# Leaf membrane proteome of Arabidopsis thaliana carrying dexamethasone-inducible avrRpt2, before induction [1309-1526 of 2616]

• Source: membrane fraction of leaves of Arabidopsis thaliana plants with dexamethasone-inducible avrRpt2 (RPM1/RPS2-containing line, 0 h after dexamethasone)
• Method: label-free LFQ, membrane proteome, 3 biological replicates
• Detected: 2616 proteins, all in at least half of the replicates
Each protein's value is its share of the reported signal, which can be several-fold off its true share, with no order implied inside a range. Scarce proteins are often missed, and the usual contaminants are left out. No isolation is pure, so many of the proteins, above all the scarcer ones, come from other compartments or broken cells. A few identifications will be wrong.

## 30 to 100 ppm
id,accession,protein,usual location
AAE15,Q8W471,"Long-chain-fatty-acid--[acyl-carrier-protein] ligase AEE15, chloroplastic",plastid and chloroplast
ABCB19,Q9LJX0,ABC transporter B family member 19,cell membrane
ABCE2,Q8LPJ4,ABC transporter E family member 2,membrane
ACCT2,Q8S4Y1,Acetyl-CoA acetyltransferase 2,cytoplasm and peroxisome
ACLA-1/ACLA-2,Q9SGY2,ATP-citrate synthase alpha chain protein 1,cytoplasm and cytosol
ACO3,Q9SIB9,"Aconitate hydratase 3, mitochondrial",mitochondrion and cytoplasm
ACP2/ACP3,P25701,"Acyl carrier protein 2, chloroplastic",plastid and chloroplast
AIG2LB,Q9FIX1,AIG2-like protein B,cell membrane
ALIS3,Q9SLK2,ALA-interacting subunit 3,Golgi and prevacuolar compartment membrane
ALY2,Q8L719,THO complex subunit 4B,nucleus and nucleoplasm
AMI1,Q9FR37,Amidase 1,cytoplasm and nucleus
AMY3,Q94A41,"Alpha-amylase 3, chloroplastic",plastid and chloroplast
AOC2,Q9LS02,"Allene oxide cyclase 2, chloroplastic",plastid and chloroplast
AP2M,O23140,AP-2 complex subunit mu,cell membrane and membrane
APF2,Q9LNJ3,Aspartyl protease family protein 2,
APK1,Q43295,"Adenylyl-sulfate kinase 1, chloroplastic",plastid and chloroplast
APS2,Q43870,ATP sulfurylase 2,plastid and chloroplast
APY2,Q9SPM5,Apyrase 2,Golgi and membrane
ARD3/ARD2,Q8W108,Acireductone dioxygenase 3,cytoplasm and nucleus
ARL8B,Q93Y31,ADP-ribosylation factor-like protein 8b,late endosome membrane and lysosome
AT1G01170,AT1G01170,Protein of unknown function (DUF1138),
At1g04040,AT1G04040,"HAD superfamily, subfamily IIIB acid phosphatase",
AT1G04530.1,AT1G04530.1,Tetratricopeptide repeat (TPR)-like superfamily protein,
AT1G05320,AT1G05320,FUNCTIONS IN: molecular_function unknown,
At1g17220,Q9SHI1,"Translation initiation factor IF-2, chloroplastic",plastid and chloroplast
At1g17620,AT1G17620,Late embryogenesis abundant (LEA) hydroxyproline-rich glycoprotein family,
AT1G29370,AT1G29370,Kinase-related protein of unknown function (DUF1296),
AT1G65270,AT1G65270,unknown protein,
AT1G65540.1,AT1G65540.1,LETM1-like protein,
AT1G66940,AT1G66940,protein kinase-related,
At1g67280,Q8W593,"Probable lactoylglutathione lyase, chloroplastic",plastid and chloroplast
At1g68300,AT1G68300,Adenine nucleotide alpha hydrolases-like superfamily protein,
AT1G73650,AT1G73650,Protein of unknown function (DUF1295),
At2g03510,AT2G03510,SPFH/Band 7/PHB domain-containing membrane-associated protein family,
AT2G04280.1,AT2G04280.1,unknown protein,
At2g17695,Q8GXB1,UPF0548 protein At2g17695,
At2g19940,Q93Z70,"Probable N-acetyl-gamma-glutamyl-phosphate reductase, chloroplastic",plastid and chloroplast
At2g21530,AT2G21530,SMAD/FHA domain-containing protein,
AT2G21620,AT2G21620,Adenine nucleotide alpha hydrolases-like superfamily protein,
At2g26730,O48788,Probable inactive receptor kinase At2g26730,membrane
At2g29340,F4IKM1,Tropinone reductase homolog At2g29340,
AT2G34510.1,AT2G34510.1,"Protein of unknown function, DUF642",
At2g44640,AT2G44640,FUNCTIONS IN: molecular_function unknown,
At2g45060,AT2G45060,Alanine-tRNA ligase,
At2g45180,AT2G45180,Bifunctional inhibitor/lipid-transfer protein/seed storage 2S albumin superfamily protein,
AT3G08030,AT3G08030,"Protein of unknown function, DUF642",
AT3G11780,AT3G11780,MD-2-related lipid recognition domain-containing protein / ML domain-containing protein,
At3g13560,Q94CD8,"Glucan endo-1,3-beta-glucosidase 4",cell membrane
AT3G28300.1,AT3G28300.1,Protein of unknown function (DUF677),
At3g44330,AT3G44330,INVOLVED IN: protein processing,
At3g52640/At3g52650,Q8GUM5,Nicastrin,membrane
At3g53180,AT3G53180,glutamate-ammonia ligases,
AT3G53750.1,AT3G53750.1,actin 3,
AT3G57890,AT3G57890,Tubulin binding cofactor C domain-containing protein,
AT3G61870,AT3G61870,unknown protein,
At3g62530,AT3G62530,ARM repeat superfamily protein,
AT4G09040,AT4G09040,RNA-binding (RRM/RBD/RNP motifs) family protein,
AT4G17100.1,AT4G17100.1,,
AT4G17720.1,AT4G17720.1,RNA-binding (RRM/RBD/RNP motifs) family protein,
At4g22485,AT4G22485,Bifunctional inhibitor/lipid-transfer protein/seed storage 2S albumin superfamily protein,
AT4G28300,AT4G28300,Protein of unknown function (DUF1421),
AT4G33360,AT4G33360,NAD(P)-binding Rossmann-fold superfamily protein,
At4g36750,O23207,Probable NAD(P)H dehydrogenase (quinone) FQR1-like 2,cell membrane
At4g36945,AT4G36945,PLC-like phosphodiesterases superfamily protein,
At5g04885,AT5G04885,Glycosyl hydrolase family protein,
At5g07910,AT5G07910,Leucine-rich repeat (LRR) family protein,
At5g08300/At5g23250,P68209,"Succinate--CoA ligase [ADP-forming] subunit alpha-1, mitochondrial",mitochondrion
AT5G14030.4,AT5G14030.4,translocon-associated protein beta (TRAPB) family protein,
AT5G19140,AT5G19140,Aluminium induced protein with YGL and LRDR motifs,
At5g24165,AT5G24165,unknown protein,
AT5G25754,AT5G25754,RNA polymerase I-associated factor PAF67,
AT5G38660,AT5G38660,acclimation of photosynthesis to environment,
At5g42570,AT5G42570,B-cell receptor-associated 31-like,
AT5G43960.2,AT5G43960.2,Nuclear transport factor 2 (NTF2) family protein with RNA binding (RRM-RBD-RNP motifs) domain,
AT5G60160.1,AT5G60160.1,Zn-dependent exopeptidases superfamily protein,
At5g60460,AT5G60460,"Preprotein translocase Sec, Sec61-beta subunit protein",
AT5G66420,AT5G66420,LOCATED IN: cellular_component unknown,
ATJ2,P42825,Chaperone protein dnaJ 2,membrane
ATP4,Q04613,ATP synthase protein MI25,mitochondrion
ATS3B,Q6NPM5,Embryo-specific protein ATS3B,secreted
BCCP1,Q42533,"Biotin carboxyl carrier protein of acetyl-CoA carboxylase 1, chloroplastic",plastid and chloroplast
BFRUCT4,Q39041,"Acid beta-fructofuranosidase 4, vacuolar",vacuole and endoplasmic reticulum
BIR2,Q9LSI9,Inactive LRR receptor-like serine/threonine-protein kinase BIR2,cell membrane
BSL1,Q8L7U5,Serine/threonine-protein phosphatase BSL1,nucleus
CATHB3,Q94K85,Cathepsin B-like protease 3,vacuole
CBL3/CBL2,Q8LEM7,Calcineurin B-like protein 3,vacuole
CBSDUF1,Q67XQ0,DUF21 domain-containing protein At4g14240,membrane
CCaP1,Q9SXE9,Cytosolic calcium-binding protein 1,cytoplasm and cytosol
CCOAOMT1,O49499,Caffeoyl-CoA O-methyltransferase 1,
CCT6B/CCT6A,Q8L7N0,T-complex protein 1 subunit zeta 2,cytoplasm
CLPC2,Q9SXJ7,"Chaperone protein ClpC2, chloroplastic",plastid and chloroplast
CLPR1,Q9XJ35,"ATP-dependent Clp protease proteolytic subunit-related protein 1, chloroplastic",plastid and chloroplast
CLPR3,Q8L770,"ATP-dependent Clp protease proteolytic subunit-related protein 3, chloroplastic",plastid and chloroplast
CP31B,Q9FGS0,"RNA-binding protein CP31B, chloroplastic",plastid and chloroplast
CPK9,Q38868,Calcium-dependent protein kinase 9,cell membrane
CYN,O22683,Cyanate hydratase,
DELTA-ADR,Q9C744,AP-3 complex subunit delta,cytoplasm and Golgi
DHAD,Q9LIR4,"Dihydroxy-acid dehydratase, chloroplastic",plastid and chloroplast
DJ1B,Q9MAH3,Protein DJ-1 homolog B,plastid and chloroplast
DTX33,Q9SX83,Protein DETOXIFICATION 33,membrane
ECA4,Q9XES1,"Calcium-transporting ATPase 4, endoplasmic reticulum-type",membrane
ECR,Q9M2U2,Very-long-chain enoyl-CoA reductase,endoplasmic reticulum
EIF(ISO)4E,O04663,Eukaryotic translation initiation factor isoform 4E,
ERD6,O04036,Sugar transporter ERD6,membrane
FAAH,Q7XJJ7,Fatty acid amide hydrolase,endoplasmic reticulum and cell membrane
FFC,P37107,"Signal recognition particle subunit SRP54, chloroplastic",plastid and chloroplast
FIP1,Q9SE96,GEM-like protein 1,
FPP4,Q0WSY2,Filament-like plant protein 4,
FPS1,Q09152,"Farnesyl pyrophosphate synthase 1, mitochondrial",mitochondrion and cytoplasm
FRO7/FRO6,Q3KTM0,"Ferric reduction oxidase 7, chloroplastic",plastid and chloroplast
FTRC,Q9SJ89,"Ferredoxin-thioredoxin reductase catalytic chain, chloroplastic",plastid and chloroplast
GB1,P49177,Guanine nucleotide-binding protein subunit beta,cell membrane and cytoplasm
GDI1,Q96254,Guanosine nucleotide diphosphate dissociation inhibitor 1,
GLX2-2,O24496,Hydroxyacylglutathione hydrolase cytoplasmic,cytoplasm
GLY3,Q9C8L4,"Persulfide dioxygenase ETHE1 homolog, mitochondrial",mitochondrion
GPX1,P52032,"Phospholipid hydroperoxide glutathione peroxidase 1, chloroplastic",plastid and chloroplast
GPX2,O04922,Probable glutathione peroxidase 2,cytoplasm and cytosol
GRV2,F4IVL6,DnaJ homolog subfamily C GRV2,endosome membrane
GSH1,P46309,"Glutamate--cysteine ligase, chloroplastic",plastid and chloroplast
HIPL2,Q94F08,HIPL2 protein,cell membrane
HISN8,Q9C5U8,"Histidinol dehydrogenase, chloroplastic",plastid and chloroplast
HSP90-1,P27323,Heat shock protein 90-1,cytoplasm
IMDH3,Q9SA14,"3-isopropylmalate dehydrogenase 3, chloroplastic",plastid and chloroplast
KOR,Q38890,Endoglucanase 25,cell membrane
LYM1/LYM3,Q93ZH0,LysM domain-containing GPI-anchored protein 1,cell membrane and secreted
ML3,Q9FF98,MD-2-related lipid-recognition protein 3,vacuole and endoplasmic reticulum
MPC1,Q949R9,Mitochondrial pyruvate carrier 1,mitochondrion
MPPalpha2,O04308,"Probable mitochondrial-processing peptidase subunit alpha-2, chloroplastic/mitochondrial",plastid and chloroplast
MRF3,Q8W4Q4,MA3 DOMAIN-CONTAINING TRANSLATION REGULATORY FACTOR 3,nucleus and cytoplasm
MVP1,Q7XA74,Inactive GDSL esterase/lipase-like protein 25,vacuole and endoplasmic reticulum
NAA10,Q9FKI4,N-terminal acetyltransferase A complex catalytic subunit NAA10,
NAP1;3,Q94K07,Nucleosome assembly protein 1;3,nucleus and cytoplasm
NDPK2,O64903,"Nucleoside diphosphate kinase II, chloroplastic",plastid and chloroplast
NRS/ER,Q9LQ04,"Bifunctional dTDP-4-dehydrorhamnose 3,5-epimerase/dTDP-4-dehydrorhamnose reductase",
NRT2.7,Q9LYK2,High affinity nitrate transporter 2.7,vacuole
NUCL1,Q9FVQ1,Nucleolin 1,nucleus and nucleolus
NUDT3,Q8L831,Nudix hydrolase 3,
OEP24B,Q8H0Y1,"Outer envelope pore protein 24B, chloroplastic",plastid and etioplast membrane
OEP64,Q9LVH5,"Outer envelope protein 64, chloroplastic",plastid and chloroplast
OSCA1,Q9XEA1,Hyperosmolality-gated Ca2+ permeable channel 1.1,cell membrane
P4H2,F4JAU3,Prolyl 4-hydroxylase 2,endoplasmic reticulum and Golgi
PAP1,O81439,"Probable plastid-lipid-associated protein 1, chloroplastic",plastid and chloroplast
PAP26,Q949Y3,Bifunctional purple acid phosphatase 26,vacuole
PAP3,O82291,"Probable plastid-lipid-associated protein 3, chloroplastic",plastid and chloroplast
PATL4,Q94C59,Patellin-4,membrane and cytoplasm
PBC1/PBC2,Q9XI05,Proteasome subunit beta type-3-A,cytoplasm and nucleus
PBE1/PBE2,O23717,Proteasome subunit beta type-5-A,cytoplasm and nucleus
PCR1,Q9LQU2,Protein PLANT CADMIUM RESISTANCE 1,cell membrane
PDCB1,Q9FNQ2,PLASMODESMATA CALLOSE-BINDING PROTEIN 1,cell membrane and cell junction
PDIL1-3,Q8VX13,Protein disulfide isomerase-like 1-3,endoplasmic reticulum
PERK1/PERK3,Q9LV48,Proline-rich receptor-like protein kinase PERK1,cell membrane
PERK15,Q9C821,Proline-rich receptor-like protein kinase PERK15,cell membrane
PFP-BETA2,F4JGR5,Pyrophosphate--fructose 6-phosphate 1-phosphotransferase subunit beta 2,cytoplasm
PGD1,Q9SH69,"6-phosphogluconate dehydrogenase, decarboxylating 1, chloroplastic",plastid and chloroplast
PGRL1A,Q8H112,"PGR5-like protein 1A, chloroplastic",plastid and chloroplast
PHOS34,Q8L4N1,Universal stress protein PHOS34,plastid and chloroplast
PIN3,Q9S7Z8,Auxin efflux carrier component 3,cell membrane
PLP2,O48723,Patatin-like protein 2,cytoplasm
PNP1,Q8GZQ3,"Polyribonucleotide nucleotidyltransferase 1, chloroplastic",plastid and chloroplast
POP2,Q94CE5,"Gamma-aminobutyrate transaminase POP2, mitochondrial",mitochondrion
POT13,Q8LPL8,Potassium transporter 13,cell membrane
PPOX2,Q8S9J1,"Protoporphyrinogen oxidase 2, chloroplastic/mitochondrial",plastid and chloroplast
PRF1,Q42449,Profilin-1,cytoplasm and cytoskeleton
PSL4,Q9FM96,Glucosidase 2 subunit beta,endoplasmic reticulum
PYD3,Q8H183,Beta-ureidopropionase,cytoplasm
RABA1D,Q9SN35,Ras-related protein RABA1d,early endosome membrane and Golgi
RABA5B,Q9SRS5,Ras-related protein RABA5b,cell membrane
RABE1A,O24466,Ras-related protein RABE1a,Golgi and cell membrane
RABF2B,Q9SN68,Ras-related protein RABF2b,early endosome membrane and endosome membrane
RABG3B,O04157,Ras-related protein RABG3b,cell membrane
RACK1B,Q9C4Z6,Small ribosomal subunit protein RACK1y,
RAD23C,Q84L31,Ubiquitin receptor RAD23c,nucleus and cytoplasm
RBG5,Q9C909,"Glycine-rich RNA-binding protein 5, mitochondrial",mitochondrion
RGGA,O23523,RGG repeats nuclear RNA binding protein A,cytoplasm and perinuclear region
RHON1,Q94K75,"Rho-N domain-containing protein 1, chloroplastic",plastid and chloroplast
RIPK/PBL13,Q9ZUF4,Serine/threonine-protein kinase RIPK,cell membrane
RPL12A,P50883,Large ribosomal subunit protein uL11z,
RPL18AC,Q9LUD4,Large ribosomal subunit protein eL20x,
RPL30B,Q8VZ19,Large ribosomal subunit protein eL30y,
RPL35,Q8VZ55,Large ribosomal subunit protein bL35c,plastid and chloroplast
RPL35B,O80626,Large ribosomal subunit protein uL29y,
RPL36AA,O23290,Large ribosomal subunit protein eL42z/eL42y,
RPP8,Q8W4J9,Disease resistance protein RPP8,cell membrane
RPS14C,P42036,Small ribosomal subunit protein uS11x,cytoplasm
RTNLB3,Q9SH59,Reticulon-like protein B3,endoplasmic reticulum and vacuole
SAL1,Q42546,"3'(2'),5'-bisphosphate nucleotidase 1",
SBT1.6,O49607,Subtilisin-like protease SBT1.6,
SDR1,Q9M2E2,(+)-neomenthol dehydrogenase,cytoplasm
SEC23F,Q8VXX0,Protein transport protein SEC23 F,cytoplasmic vesicle and copii-coated vesicle membrane
SG1,Q9LS48,"protein SLOW GREEN 1, chloroplastic",plastid and chloroplast
SOBIR1,Q9SKB2,Leucine-rich repeat receptor-like serine/threonine/tyrosine-protein kinase SOBIR1,cell membrane
SRP-54C/SRP-54A,P49967,Signal recognition particle subunit SRP54 3,cytoplasm and endoplasmic reticulum
SSL12,P94111,Protein STRICTOSIDINE SYNTHASE-LIKE 12,vacuole
STL2P,Q39221,SEC12-like protein 2,endoplasmic reticulum and Golgi
STR4,Q9M158,"Rhodanese-like domain-containing protein 4, chloroplastic",plastid and chloroplast
STT3A,Q93ZY3,Dolichyl-diphosphooligosaccharide--protein glycosyltransferase subunit STT3A,endoplasmic reticulum
SUR1,Q9SIV0,S-alkyl-thiohydroximate lyase SUR1,
SYP51,Q9SA23,Syntaxin-51,Golgi and prevacuolar compartment membrane
SYP52,Q94KK7,Syntaxin-52,Golgi and prevacuolar compartment membrane
SYT5,Q8L706,Synaptotagmin-5,membrane
TAT,Q9LVY1,Tyrosine aminotransferase,
TET8,Q8S8Q6,Tetraspanin-8,membrane
THRRS,O04630,"Threonine--tRNA ligase, mitochondrial 1",mitochondrion and cytoplasm
TIC22,Q9SZB2,"Protein TIC 22, chloroplastic",plastid and chloroplast
TIF3E1,Q9C5Z3,Eukaryotic translation initiation factor 3 subunit E,cytoplasm and nucleus
TIL,Q9FGT8,Temperature-induced lipocalin-1,cell membrane and cytoplasm
TIM9,Q9XGX9,Mitochondrial import inner membrane translocase subunit TIM9,mitochondrion
TMN11,Q9FYQ8,Transmembrane 9 superfamily member 11,endosome membrane and Golgi
TOC34,Q38906,"Translocase of chloroplast 34, chloroplastic",plastid and chloroplast
TOM20-2,P82873,Mitochondrial import receptor subunit TOM20-2,mitochondrion
UGT89C1,Q9LNE6,Flavonol 7-O-rhamnosyltransferase,
UP3,Q9SIP1,Stress-response A/B barrel domain-containing protein UP3,peroxisome
UXS4/UXS2,Q8S8T4,UDP-glucuronic acid decarboxylase 4,Golgi
VCS,Q9LTT8,Enhancer of mRNA-decapping protein 4,cytoplasm and p-body
VPS29,Q9STT2,Vacuolar protein sorting-associated protein 29,cytoplasm and endosome membrane
VSP1,O49195,Vegetative storage protein 1,
VSR3,O80977,Vacuolar-sorting receptor 3,membrane and Golgi
XI-K,F4K5J1,Myosin-17,cytoplasm